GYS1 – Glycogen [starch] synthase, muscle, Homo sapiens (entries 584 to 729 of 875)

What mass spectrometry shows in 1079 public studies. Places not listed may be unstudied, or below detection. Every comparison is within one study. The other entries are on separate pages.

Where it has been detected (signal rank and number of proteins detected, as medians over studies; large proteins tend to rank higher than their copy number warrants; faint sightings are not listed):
- RH36 cells: #2700 of 4300 (1 study)
- B cells: #2900 of 4900 (2 studies, 1600 to 4200)
- SNU-387 cells: #3300 of 6300 (2 studies, 2800 to 3800)
- blastocyst: #3200 of 5800 (1 study)
- intermediate monocytes: #2700 of 4100 (1 study)
- BE(2)-C cells: #3600 of 7400 (1 study)
- mobilized peripheral blood CD34+ cells: #3800 of 8300 (1 study)
- BT40 cells: #2900 of 4600 (1 study)
- endometrium: #2700 of 4000 (1 study)
- naive pluripotent stem cells: #2800 of 4300 (1 study)
- exocrine pancreas parenchyma: #3200 of 5900 (1 study)
- monocyte-derived mature dendritic cells (Homo sapiens with Human alphaherpesvirus 1): #2600 of 3900 (1 study)
- patient-derived tumoroids: #3500 of 6600 (1 study)
- exocrine pancreas: #3200 of 5800 (2 studies, 3100 to 3400)
- HepG2 cells: #3600 of 7200 (15 studies, middle half 2700 to 4100)
- craniopharyngioma: #3100 of 5300 (1 study)
- SH-SY5Y cells: #3700 of 7500 (11 studies, middle half 3200 to 4400)
- H441 cells: #3900 of 7700 (2 studies, 3300 to 4600)
- KBM-7 cells: #3900 of 7500 (1 study)
- LPS141 cells: #3700 of 6600 (1 study)
- H460 cells: #3700 of 6500 (1 study)
- pancreatic stroma: #3400 of 5300 (1 study)
- colon goblet cells: #3800 of 6800 (1 study)
- CD8+ CAR-T cells: #3700 of 6400 (1 study)
- proximal tubular epithelial cells: #3800 of 6400 (1 study)
- OECM-1 cells: #3900 of 6700 (1 study)
- colon mucosa: #3400 of 4900 (1 study)
- KYSE-270 cells: #4400 of 8300 (1 study)
- PEO1 cells: #3900 of 6300 (1 study)
- SK-MEL-2 cells: #4000 of 6600 (1 study)
- MAST109 cells: #4700 of 8700 (1 study)
- low-grade serous ovarian carcinoma cell lines: #3800 of 5500 (1 study)
- A549-ACE2 cells (Homo sapiens with Severe acute respiratory syndrome-related coronavirus): #3900 of 5700 (1 study)
- T-ALL cells: #4500 of 7500 (1 study)
- Mast97 cells: #4900 of 8700 (1 study)
- N/TERT-1 keratinocytes: #4300 of 6900 (1 study)
- SU.86.86 cells: #4700 of 7900 (1 study)
- KCNR cells: #5000 of 8700 (1 study)
- Panc-1 cells: #4500 of 7200 (4 studies, 3600 to 4700)
- transplanted colon organoids: #4400 of 6700 (1 study)
- K029A cells: #4500 of 6600 (1 study)
- Merkel cell carcinoma xenograft tumor (Homo sapiens with Mus musculus): #6300 of 11000 (1 study)

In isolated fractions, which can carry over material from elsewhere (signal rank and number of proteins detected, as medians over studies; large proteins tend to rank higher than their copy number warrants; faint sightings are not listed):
- BJ fibroblasts, protein aggregates: #39 of 1500 (1 study)
- adipocytes, extracellular vesicles: #62 of 920 (1 study)
- HEK293T cells, microsomes: #230 of 6400 (1 study)
- spinal cord, insoluble fraction: #83 of 690 (1 study)
- mammary epithelial cells, ribosomes: #99 of 880 (1 study)
- fibroblasts, ribosomes: #69 of 400 (1 study)
- rhabdomyosarcoma cells, membranes: #260 of 4500 (1 study)
- Expi293F cells, ribosomes: #96 of 410 (1 study)
- HEK293 cells, polysome fractions 11-20: #230 of 2300 (1 study)
- HEK293F cells, sucrose cushion pellet: #230 of 2000 (1 study)
- myoblasts, membranes: #300 of 3000 (1 study)
- MRC-5 cells, membranes: #300 of 2800 (1 study)
- HT-1197 cells, amyloid fraction: #250 of 1500 (1 study)
- PLB-985 cells, extracellular vesicles (Homo sapiens with Aspergillus fumigatus): #260 of 1500 (1 study)
- breast adipose tissue, extracellular vesicles: #320 of 2300 (1 study)
- naive pluripotent stem cells, chromatin: #600 of 5600 (1 study)
- HEK293 cells, polysome fractions 9-10: #430 of 2900 (1 study)
- PLB-985 cells, extracellular vesicles: #320 of 1500 (1 study)
- fibroblasts, organelles: #710 of 6700 (1 study)
- RT4 cells, amyloid fraction: #340 of 1300 (1 study)
- skeletal muscle, mitochondria-enriched fraction: #320 of 1100 (1 study)
- adipocytes, mitochondria: #440 of 2000 (1 study)
- retinal pigment epithelium, mitochondria-enriched fraction: #700 of 4100 (1 study)
- breast fibroblasts, extracellular vesicles: #490 of 1900 (1 study)
- spinal cord, synaptoneurosomes: #890 of 5500 (1 study)
- HEK293T cells, extracellular vesicles: #630 of 2100 (1 study)
- trophectoderm stem cells, nanovesicles: #620 of 2100 (1 study)
- fibroblasts, organelles (Homo sapiens with Murine respirovirus): #1200 of 6700 (1 study)
- liver, microsomes: #900 of 3800 (1 study)
- virions (Human betaherpesvirus 5 with Homo sapiens): #780 of 2800 (1 study)
- iPSC-derived astrocytes, extracellular vesicles: #790 of 2700 (1 study)
- Jurkat cells, extracellular vesicles: #940 of 3600 (1 study)
- Huh7 cells, cytoplasm: #1200 of 5700 (1 study)
- engineered vascular tissue, ECM-enriched extract (guanidine): #1500 of 7800 (1 study)
- HEK293F cells, cytoplasm: #1400 of 5700 (1 study)
- fibroblasts, cytosol (Homo sapiens with Murine respirovirus): #1400 of 5900 (1 study)
- IMR-90 cells, insoluble fraction: #1600 of 7300 (1 study)
- engineered vascular tissue, soluble extract: #1900 of 8100 (1 study)
- fibroblasts, cytosol: #1700 of 6100 (1 study)
- metastatic melanoma tissue, extracellular vesicles: #1700 of 6000 (1 study)
- angular gyrus, sarkosyl-insoluble fraction: #2200 of 7500 (1 study)

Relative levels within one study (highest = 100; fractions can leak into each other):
- thyroid cancer cells 100, soft tissue cancer cell lines 57, skin cancer cell lines 56, kidney cancer cell lines 56, down to biliary tract cancer cell lines 27
- BT-20 cells 100, CAL-51 cells 95, HCC1143 cells 82, HCC38 cells 76, down to MDA-MB-157 cells 49
- foreskin fibroblasts 100, embryoid bodies 72, induced pluripotent stem cells 49
- HT-29 cells 100, RKO cells 73, induced pluripotent stem cells 28
- foreskin fibroblasts 100, embryoid bodies 78, embryonic stem cells 57
- foreskin fibroblasts 100, embryoid bodies 78, embryonic stem cells 46
- ME-1 cells 100, MV4-11 cells 95, MOLM-13 cells 94, Mono-Mac-6 cells 86, down to PL-21 cells 42
- G-361 cells 100, A375 cells 62, RPMI-7951 cells 49, SH-4 cells 31, down to SK-MEL-1 cells 28
- TALL-104 cells 100, ALL-PO cells 87, SUP-B15 cells 76, A3 cells 76, down to RPMI-8402 cells 37
- TT cells 100, COR-L24 cells 96, KYSE-270 cells 53, SU.86.86 cells 41
- adipocytes 100, white adipose tissue 64, stromal vascular fraction 38
- HCT116 cells 100, RPE1 cells 97, HEK293T cells 93, U2OS cells 52
- SNU-182 cells 100, PLC/PRF/5 cells 98, Huh7 cells 69, HuH-1 cells 63, down to HepG2 cells 17
- BLM cells 100, NCI-H2030 cells 98, A431 cells 90, SK-MEL-2 cells 75, down to K562 cells 30
- SW1990 cells 100, HPAC cells 40, MIA PaCa-2 cells 38, AsPC-1 cells 18, down to Panc 10.05 cells 11
- SNU-182 cells 100, PLC/PRF/5 cells 98, Huh7 cells 69, HuH-1 cells 64, down to HepG2 cells 17
- GIN31 cells membranes 100, GIN28 cells membranes 93, astrocytes membranes 52, GIN8 cells membranes 36
- fractions of neural stem cells: cytosol 100, whole 66, nucleus 20
- MOLM-16 cells 100, NOMO-1 cells 86, K562 cells 16
- fractions of HEK293T cells: microsomes 100, REEP5-positive ER membrane vesicles 62, whole 26
- fractions of HEK293T cells: microsomes 100, SEC61b-positive ER membrane vesicles 62, whole 16
- fractions of MDA-MB-231 cells: small extracellular vesicles 100, blebbisomes 34, motile vesicles 30, large extracellular vesicles 25

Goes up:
- PeS-9 (4 µM, 48 h) vs DMSO vehicle — human 22Rv1 prostate cancer cells — 1.8-fold (n=3)
- 22Rv1 prostate cancer cells vs benign RWPE-1 cells, both in MEM — human 22Rv1 prostate cancer cells vs human RWPE-1 benign prostate epithelial cells — 2.2-fold (n=3)
- 7 days storage vs immediate processing, citrate tube — large extracellular vesicles isolated from blood plasma of healthy adults — 23-fold (n=3)
- day 120 vs day 0 of differentiation — human cerebral organoids derived from stem cells — 1.3-fold (n=4)
- colon tumour vs non-tumour mucosa — extracellular vesicles isolated from the interstitium of human colon tissue — 1.8-fold (n=10)
- rosiglitazone vs solvent control — adipocytes differentiated in culture from stromal vascular fraction cells of human subcutaneous adipose tissue — 3.6-fold (n=7)
- embryoid bodies vs iPSCs — embryoid bodies differentiated from human hi12 iPSCs vs human hi12 induced pluripotent stem cells — 1.5-fold (n=3)
- embryoid body differentiation vs undifferentiated stem cells — embryoid bodies differentiated from human H9 embryonic stem cells vs human H9 embryonic stem cells — 1.4-fold (n=3)
- embryoid body differentiation vs undifferentiated stem cells — embryoid bodies differentiated from human HS980 embryonic stem cells vs human HS980 embryonic stem cells — 1.7-fold (n=3)
- gefitinib-resistant HCC827/GR vs parental HCC827 — human HCC827 lung adenocarcinoma cells — 4.6-fold (n=3)
- TGFB1 (10 ng/mL, 48 h) vs untreated — human HCCLM3 hepatocellular carcinoma cells — 1.7-fold (n=3)
- CSC-enriched spheroids in serum-free 3D culture vs adherent parental cells in serum-containing medium — human HCT116 colorectal cancer cells — 2.3-fold (n=3)
- MRPS27 knockout vs wild type — human HEK293 cells — 1.6-fold (n=4)
- middle-dose deoxynivalenol vs DMSO vehicle — differentiated human HepaRG hepatocyte-like cells — 1.5-fold (n=4)
- high-dose deoxynivalenol vs DMSO vehicle — differentiated human HepaRG hepatocyte-like cells — 2-fold (n=4)
- day 20 of HC3X differentiation vs day 0 undifferentiated — human induced pluripotent stem cells undergoing hepatogenic differentiation — 3.4-fold (n=4)
- HNF4A SUMO consensus motif mutant (K365R, D367A) vs wild type, at day 9 — hepatic progenitor cells (day 9 of differentiation) derived from human embryonic stem cells — 1.5-fold (n=4)
- ionizing radiation-induced senescence vs proliferating cells — human hTERT RPE-1 retinal pigment epithelial cells — 2.4-fold (n=4)
- hypoxia (24 h) vs normoxia, both vehicle control — human HUVEC-CS endothelial cells cultured in SILAC medium — 3.9-fold (n=3)
- Inflachromene (5 days) vs untreated — proliferative early-passage human IMR90 lung fibroblasts — 2-fold (n=3)
- day 2 vs day 0 of neuronal differentiation — H9 human embryonic stem cells differentiating into induced neurons by NGN2 induction — 2-fold (n=2)
- day 4 vs day 0 of neuronal differentiation — H9 human embryonic stem cells differentiating into induced neurons by NGN2 induction — 1.9-fold (n=2)
- day 6 vs day 0 of neuronal differentiation — H9 human embryonic stem cells differentiating into induced neurons by NGN2 induction — 1.7-fold (n=2)
- day 8 vs day 0 of neuronal differentiation — H9 human embryonic stem cells differentiating into induced neurons by NGN2 induction — 1.9-fold (n=2); this study has 2 more such comparisons
- day 7 of neuronal induction vs undifferentiated iPSCs — human iPSC-derived cells carrying doxycycline-inducible NGN2, cultured feeder-free — 2.9-fold (n=3)
- day 14 of neuronal induction vs undifferentiated iPSCs — human iPSC-derived cells carrying doxycycline-inducible NGN2, cultured feeder-free — 2.8-fold (n=3)
- day 60 vs day 5 of maturation, wild type — human iPSC-derived cardiomyocytes — 12-fold (n=3)
- day 60 vs day 5 of maturation, cTnC D65A mutant — human iPSC-derived cardiomyocytes — 6.3-fold (n=3)
- iPSC-derived endothelial cells (day 21) vs undifferentiated iPSCs — human iPSC-derived endothelial cells vs human induced pluripotent stem cells — 2.6-fold (n=3)
- day 17 of differentiation vs day 0 — human induced pluripotent stem cells differentiated into keratinocytes in culture — 2.8-fold (n=5)
- IFNγ plus LPS (48 h) vs untreated — macrophages differentiated from human induced pluripotent stem cells — 2.2-fold (n=3)
- IFNγ plus LPS vs IL-4 (48 h) — macrophages differentiated from human induced pluripotent stem cells — 1.6-fold (n=3)
- LPS (24 h) vs unstimulated — human iPSC-derived macrophages (KOLF2 line) differentiated in culture — 2.6-fold (n=3)
- day 3 of neuronal differentiation vs undifferentiated iPSCs — human KOLF2.1J iPSCs differentiated into neurons in culture — 2.2-fold (n=5)
- day 7 of neuronal differentiation vs undifferentiated iPSCs — human KOLF2.1J iPSCs differentiated into neurons in culture — 2.2-fold (n=5)
- day 10 of neuronal differentiation vs undifferentiated iPSCs — human KOLF2.1J iPSCs differentiated into neurons in culture — 1.7-fold (n=5)
- day 14 of neuronal differentiation vs undifferentiated iPSCs — human KOLF2.1J iPSCs differentiated into neurons in culture — 1.5-fold (n=5); this study has 2 more such comparisons
- day 3 vs day 0 of doxycycline-induced NGN3 differentiation — human NGN3-inducible iPSC-derived neurons (NGN3m line) differentiated in culture — 4.4-fold (n=3)
- day 5 vs day 0 of doxycycline-induced NGN3 differentiation — human NGN3-inducible iPSC-derived neurons (NGN3m line) differentiated in culture — 8.2-fold (n=3)
- day 5 vs day 3 of doxycycline-induced NGN3 differentiation — human NGN3-inducible iPSC-derived neurons (NGN3m line) differentiated in culture — 1.8-fold (n=3)
- day 11 of differentiation vs day 0 iPSCs — human Ff-I01 iPSCs differentiated into hepatocyte-like cells in 2D culture — 1.5-fold (n=3)